## Danio rerio mta3 (Metastasis-associated protein MTA3 isoform X2)

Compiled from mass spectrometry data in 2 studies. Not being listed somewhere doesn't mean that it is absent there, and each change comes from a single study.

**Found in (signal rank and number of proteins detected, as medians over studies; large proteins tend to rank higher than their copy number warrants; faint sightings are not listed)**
* PAC2 cells	#3100 of 6400 (1 study)
* larval trunk	#4700 of 6800 (1 study)

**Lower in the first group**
* zebrafish PAC2 embryonic cell line cultured cells | day 28 (late stationary phase) vs day 4 (early exponential phase) | 1.6× (n=3)
* zebrafish PAC2 embryonic cell line cultured cells | day 18 (early stationary phase) vs day 7 (mid-exponential phase) | 1.5× (n=3)